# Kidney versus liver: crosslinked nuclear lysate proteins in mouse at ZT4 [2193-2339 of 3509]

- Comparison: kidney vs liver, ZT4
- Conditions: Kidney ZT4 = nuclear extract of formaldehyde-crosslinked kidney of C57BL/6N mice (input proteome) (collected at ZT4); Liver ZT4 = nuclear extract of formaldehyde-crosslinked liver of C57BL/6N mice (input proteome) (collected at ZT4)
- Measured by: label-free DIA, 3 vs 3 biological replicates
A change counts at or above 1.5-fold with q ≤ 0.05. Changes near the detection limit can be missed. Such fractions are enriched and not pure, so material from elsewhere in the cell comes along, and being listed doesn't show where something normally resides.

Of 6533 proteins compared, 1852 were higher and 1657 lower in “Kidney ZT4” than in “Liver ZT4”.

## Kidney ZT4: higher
- C1galt1, Glycoprotein-N-acetylgalactosamine 3-beta-galactosyltransferase 1 [Q9JJ06]  2.2-fold, 2/2 agree
- Tax1bp1, Tax1-binding protein 1 homolog [Q3UKC1]  2.2-fold, 3/3 agree
- Dcps, m7GpppX diphosphatase [Q9DAR7]  2.2-fold, 3/3 agree
- Txn, Thioredoxin [P10639]  2.2-fold, 3/3 agree
- Camsap3, Calmodulin-regulated spectrin-associated protein 3 [Q80VC9]  2.2-fold, 3/3 agree
- Gnb2, Guanine nucleotide-binding protein G(I)/G(S)/G(T) subunit beta-2 [P62880]  2.2-fold, 3/3 agree
- Syne3, Nesprin-3 [Q4FZC9]  2.2-fold, 3/3 agree
- Thop1, Thimet oligopeptidase [Q8C1A5]  2.2-fold, 3/3 agree
- Myl12b, Myosin regulatory light chain 12B [Q3THE2]  2.2-fold, 3/3 agree
- Mcee, Methylmalonyl-CoA epimerase, mitochondrial [Q9D1I5]  2.2-fold, 3/3 agree
- Commd9, COMM domain-containing protein 9 [Q8K2Q0]  2.2-fold, 3/3 agree
- Rnaset2a/Rnaset2b, Ribonuclease T2-A [C0HKG5]  2.2-fold, 3/3 agree
- Col4a2, Collagen alpha-2(IV) chain [P08122]  2.2-fold, 3/3 agree
- Ccser2, Serine-rich coiled-coil domain-containing protein 2 [Q3UHI0]  2.2-fold, 3/3 agree
- F8a1, 40-kDa huntingtin-associated protein [Q00558]  2.2-fold, 3/3 agree
- Gabarapl2, Gamma-aminobutyric acid receptor-associated protein-like 2 [P60521]  2.2-fold, 3/3 agree
- Apc2, Adenomatous polyposis coli protein 2 [Q9Z1K7]  2.2-fold, 2/2 agree
- Cdkn2c, Cyclin-dependent kinase 4 inhibitor C [Q60772]  2.2-fold, 3/3 agree
- Myl6, Myosin light polypeptide 6 [Q60605]  2.2-fold, 3/3 agree
- Ctsa, Lysosomal protective protein [P16675]  2.2-fold, 3/3 agree
- Ddo, D-aspartate oxidase [Q922Z0]  2.2-fold, 3/3 agree
- Ppp2r2a, Serine/threonine-protein phosphatase 2A 55 kDa regulatory subunit B alpha isoform [Q6P1F6]  2.2-fold, 3/3 agree
- Vamp4, Vesicle-associated membrane protein 4 [O70480]  2.2-fold, 3/3 agree
- Tfeb, Transcription factor EB [Q9R210]  2.2-fold, 3/3 agree
- Snca, Alpha-synuclein [O55042]  2.2-fold, 3/3 agree
- Nudt9, ADP-ribose pyrophosphatase, mitochondrial [Q8BVU5]  2.2-fold, 3/3 agree
- Mapre3, Microtubule-associated protein RP/EB family member 3 [Q6PER3]  2.2-fold, 3/3 agree
- Lcmt1, Isoform of A2RTH5, Leucine carboxyl methyltransferase 1 [A0A0U1RNF2]  2.2-fold, 3/3 agree
- Maf, Transcription factor Maf [P54843]  2.2-fold, 3/3 agree
- Hmgb2, High mobility group protein B2 [P30681]  2.2-fold, 3/3 agree
- Uqcrq, Cytochrome b-c1 complex subunit 8 [Q9CQ69]  2.1-fold, 3/3 agree
- Kif3b, Kinesin-like protein KIF3B [Q61771]  2.1-fold, 3/3 agree
- Gsr, Glutathione reductase, mitochondrial [P47791]  2.1-fold, 3/3 agree
- Msrb3, Methionine-R-sulfoxide reductase B3, mitochondrial [Q8BU85]  2.1-fold, 3/3 agree
- Timm10b, Mitochondrial import inner membrane translocase subunit Tim10 B [Q9WV96]  2.1-fold, 3/3 agree
- Calm3, Calmodulin-3 [P0DP28]  2.1-fold, 3/3 agree
- Blvrb, Flavin reductase (NADPH) [Q923D2]  2.1-fold, 3/3 agree
- H2bc12, Histone H2B type 1-K [Q8CGP1]  2.1-fold, 3/3 agree
- Otub1, Ubiquitin thioesterase OTUB1 [Q7TQI3]  2.1-fold, 3/3 agree
- Snap23, Synaptosomal-associated protein 23 [O09044]  2.1-fold, 3/3 agree
- Limd1, LIM domain-containing protein 1 [Q9QXD8]  2.1-fold, 3/3 agree
- Ndufa7, NADH dehydrogenase [ubiquinone] 1 alpha subcomplex subunit 7 [Q9Z1P6]  2.1-fold, 3/3 agree
- Kiaa0319l, Dyslexia-associated protein KIAA0319-like protein [Q8K135]  2.1-fold, 3/3 agree
- Mylk3/Mylk4/Mylk2, Myosin light chain kinase 3 [Q3UIZ8]  2.1-fold, 3/3 agree
- Hdac6, Protein deacetylase HDAC6 [Q9Z2V5]  2.1-fold, 3/3 agree
- Bola1, BolA-like protein 1 [Q9D8S9]  2.1-fold, 3/3 agree
- Cnn3, Calponin-3 [Q9DAW9]  2.1-fold, 3/3 agree
- Oxld1, Oxidoreductase-like domain-containing protein 1 [Q9CR10]  2.1-fold, 3/3 agree
- Iah1, Isoamyl acetate-hydrolyzing esterase 1 homolog [Q9DB29]  2.1-fold, 3/3 agree
- Abcc4, ATP-binding cassette sub-family C member 4 [E9Q236]  2.1-fold, 3/3 agree
- P3h1, Prolyl 3-hydroxylase 1 [Q3V1T4]  2.1-fold, 3/3 agree
- Gatd1, Glutamine amidotransferase-like class 1 domain-containing protein 1 [Q8BFQ8]  2.1-fold, 3/3 agree
- Hps6, BLOC-2 complex member HPS6 [Q8BLY7]  2.1-fold, 3/3 agree
- Hspg2, Basement membrane-specific heparan sulfate proteoglycan core protein [Q05793]  2.1-fold, 3/3 agree
- Nt5c2, Cytosolic purine 5'-nucleotidase [Q3V1L4]  2.1-fold, 3/3 agree
- Rab1b, Ras-related protein Rab-1B [Q9D1G1]  2.1-fold, 3/3 agree
- Dctn3, Dynactin subunit 3 [Q9Z0Y1]  2.1-fold, 3/3 agree
- Llph, Protein LLP homolog [Q9D945]  2.1-fold, 3/3 agree
- Bloc1s4, Biogenesis of lysosome-related organelles complex 1 subunit 4 [Q8VED2]  2.1-fold, 3/3 agree
- Hspa2, Heat shock-related 70 kDa protein 2 [P17156]  2.1-fold, 3/3 agree
- Mrpl51, Large ribosomal subunit protein mL51 [Q9CPY1]  2.1-fold, 3/3 agree
- Mdh2, Malate dehydrogenase, mitochondrial [P08249]  2.1-fold, 3/3 agree
- Ndufb4, NADH dehydrogenase [ubiquinone] 1 beta subcomplex subunit 4 [Q9CQC7]  2.1-fold, 3/3 agree
- Ndufs3, NADH dehydrogenase [ubiquinone] iron-sulfur protein 3, mitochondrial [Q9DCT2]  2.1-fold, 3/3 agree
- Rhob, Rho-related GTP-binding protein RhoB [P62746]  2.1-fold, 3/3 agree
- Ddc, Aromatic-L-amino-acid decarboxylase [O88533]  2.1-fold, 3/3 agree
- Stx12, Syntaxin-12 [Q9ER00]  2.1-fold, 3/3 agree
- Septin6, Septin-6 [Q9R1T4]  2.1-fold, 3/3 agree
- Siae, Sialate O-acetylesterase [P70665]  2.1-fold, 3/3 agree
- Vps28, Vacuolar protein sorting-associated protein 28 homolog [Q9D1C8]  2.1-fold, 3/3 agree
- Vbp1, Prefoldin subunit 3 [P61759]  2.1-fold, 3/3 agree
- Ndufs8, NADH dehydrogenase [ubiquinone] iron-sulfur protein 8, mitochondrial [Q8K3J1]  2.1-fold, 3/3 agree
- Frmd8, FERM domain-containing protein 8 [Q3UFK8]  2.1-fold, 3/3 agree
- Rab35, Ras-related protein Rab-35 [Q6PHN9]  2.1-fold, 3/3 agree

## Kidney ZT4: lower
- Ago1, Protein argonaute-1 [Q8CJG1]  2.1-fold, 2/2 agree
- Wdr26, WD repeat-containing protein 26 [Q8C6G8]  2.1-fold, 3/3 agree
- Srp54, Signal recognition particle subunit SRP54 [P14576]  2.1-fold, 3/3 agree
- Ptpn6, Tyrosine-protein phosphatase non-receptor type 6 [P29351]  2.1-fold, 3/3 agree
- Znf598, E3 ubiquitin-protein ligase ZNF598 [Q80YR4]  2.1-fold, 3/3 agree
- Ccar2, Cell cycle and apoptosis regulator protein 2 [Q8VDP4]  2.1-fold, 3/3 agree
- Brix1, Ribosome biogenesis protein BRX1 homolog [Q9DCA5]  2.1-fold, 2/2 agree
- Ppox, Protoporphyrinogen oxidase [P51175]  2.1-fold, 3/3 agree
- Rars1, Arginine--tRNA ligase, cytoplasmic [Q9D0I9]  2.1-fold, 3/3 agree
- Nxf1, Nuclear RNA export factor 1 [Q99JX7]  2.1-fold, 3/3 agree
- Prpf3, U4/U6 small nuclear ribonucleoprotein Prp3 [Q922U1]  2.1-fold, 3/3 agree
- Jmjd1c, Probable JmjC domain-containing histone demethylation protein 2C [Q69ZK6]  2.1-fold, 2/2 agree
- Tex10, Testis-expressed protein 10 [Q3URQ0]  2.1-fold, 3/3 agree
- Aifm1, Apoptosis-inducing factor 1, mitochondrial [Q9Z0X1]  2.1-fold, 3/3 agree
- Dap, Death-associated protein 1 [Q91XC8]  2.1-fold, 3/3 agree
- Mif4gd, MIF4G domain-containing protein [Q3UBZ5]  2.1-fold, 3/3 agree
- Pmm2, Phosphomannomutase 2 [Q9Z2M7]  2.1-fold, 3/3 agree
- Dop1b, Protein DOP1B [Q3UHQ6]  2.1-fold, 2/2 agree
- Klf12, Krueppel-like factor 12 [O35738]  2-fold, 3/3 agree
- Slc25a1, Tricarboxylate transport protein, mitochondrial [Q8JZU2]  2-fold, 3/3 agree
- Acad11, Acyl-CoA dehydrogenase family member 11 [Q80XL6]  2-fold, 3/3 agree
- Maoa, Amine oxidase [flavin-containing] A [Q64133]  2-fold, 3/3 agree
- Tbl3, Transducin beta-like protein 3 [Q8C4J7]  2-fold, 2/2 agree
- P4hb, Protein disulfide-isomerase [P09103]  2-fold, 3/3 agree
- Ebna1bp2, Probable rRNA-processing protein EBP2 [Q9D903]  2-fold, 3/3 agree
- Ankrd28, Serine/threonine-protein phosphatase 6 regulatory ankyrin repeat subunit A [Q505D1]  2-fold, 3/3 agree
- Herc4, Probable E3 ubiquitin-protein ligase HERC4 [Q6PAV2]  2-fold, 3/3 agree
- Gzf1, GDNF-inducible zinc finger protein 1 [Q4VBD9]  2-fold, 3/3 agree
- Hsp90b1, Endoplasmin [P08113]  2-fold, 3/3 agree
- Acox1, Peroxisomal acyl-coenzyme A oxidase 1 [Q9R0H0]  2-fold, 3/3 agree
- Znf622, Cytoplasmic 60S subunit biogenesis factor ZNF622 [Q91VY9]  2-fold, 3/3 agree
- Tom1l1, TOM1-like protein 1 [Q923U0]  2-fold, 3/3 agree
- Stradb, STE20-related kinase adapter protein beta [Q8K4T3]  2-fold, 3/3 agree
- Prpf6, Pre-mRNA-processing factor 6 [Q91YR7]  2-fold, 3/3 agree
- Rpl38, Large ribosomal subunit protein eL38 [Q9JJI8]  2-fold, 3/3 agree
- Fmo1, Flavin-containing monooxygenase 1 [P50285]  2-fold, 3/3 agree
- Msrb1, Methionine-R-sulfoxide reductase B1 [Q9JLC3]  2-fold, 3/3 agree
- Vcpip1, Deubiquitinating protein VCPIP1 [Q8CDG3]  2-fold, 3/3 agree
- Ncl, Nucleolin [P09405]  2-fold, 3/3 agree
- Rps3, Small ribosomal subunit protein uS3 [P62908]  2-fold, 3/3 agree
- Cpsf3, Cleavage and polyadenylation specificity factor subunit 3 [Q9QXK7]  2-fold, 3/3 agree
- Ptprc, Receptor-type tyrosine-protein phosphatase C [P06800]  2-fold, 2/2 agree
- Sarnp, SAP domain-containing ribonucleoprotein [Q9D1J3]  2-fold, 3/3 agree
- Ccnk, Cyclin-K [O88874]  2-fold, 3/3 agree
- Ints9, Integrator complex subunit 9 [Q8K114]  2-fold, 2/2 agree
- Adss1, Adenylosuccinate synthetase isozyme 1 [P28650]  2-fold, 3/3 agree
- Mtdh, Protein LYRIC [Q80WJ7]  2-fold, 3/3 agree
- Api5, Apoptosis inhibitor 5 [O35841]  2-fold, 3/3 agree
- Mios, GATOR2 complex protein MIOS [Q8VE19]  2-fold, 2/2 agree
- Khsrp, Far upstream element-binding protein 2 [Q3U0V1]  2-fold, 3/3 agree
- Ppa1, Inorganic pyrophosphatase [Q9D819]  2-fold, 3/3 agree
- Card14, Caspase recruitment domain-containing protein 14 [Q99KF0]  2-fold, 3/3 agree
- H1-1, Histone H1.1 [P43275]  2-fold, 3/3 agree
- Fchsd2, F-BAR and double SH3 domains protein 2 [Q3USJ8]  2-fold, 3/3 agree
- Afmid, Kynurenine formamidase [Q8K4H1]  2-fold, 3/3 agree
- Herpud1, Homocysteine-responsive endoplasmic reticulum-resident ubiquitin-like domain member 1 protein [Q9JJK5]  2-fold, 3/3 agree
- Jak1, Tyrosine-protein kinase JAK1 [P52332]  2-fold, 2/2 agree
- H2-Q7/H2-Q9, H-2 class I histocompatibility antigen, Q7 alpha chain [P14429]  2-fold, 2/2 agree
- Wdr12, Ribosome biogenesis protein WDR12 [Q9JJA4]  2-fold, 3/3 agree
- Lmf2, Lipase maturation factor 2 [Q8C3X8]  2-fold, 3/3 agree
- Clcc1, Chloride channel CLIC-like protein 1 [Q99LI2]  2-fold, 3/3 agree
- Rpl12, Large ribosomal subunit protein uL11 [P35979]  2-fold, 3/3 agree
- Heca, Hdc homolog, cell cycle regulator [Q3V1N5]  2-fold, 3/3 agree
- Larp4, La-related protein 4 [Q8BWW4]  2-fold, 3/3 agree
- Mospd2, Motile sperm domain-containing protein 2 [Q9CWP6]  2-fold, 3/3 agree
- Vps13c, Intermembrane lipid transfer protein VPS13C [Q8BX70]  2-fold, 3/3 agree
- Dicer1, Endoribonuclease Dicer [Q8R418]  2-fold, 2/2 agree
- Sf3b3, Splicing factor 3B subunit 3 [Q921M3]  2-fold, 3/3 agree
- Sp100, Nuclear autoantigen Sp-100 [O35892]  2-fold, 3/3 agree
- Larp1, La-related protein 1 [Q6ZQ58]  2-fold, 3/3 agree
- Eci2, Enoyl-CoA delta isomerase 2 [Q9WUR2]  2-fold, 3/3 agree
- Drg1, Developmentally-regulated GTP-binding protein 1 [P32233]  2-fold, 3/3 agree
- Ccnt1, Cyclin-T1 [Q9QWV9]  2-fold, 3/3 agree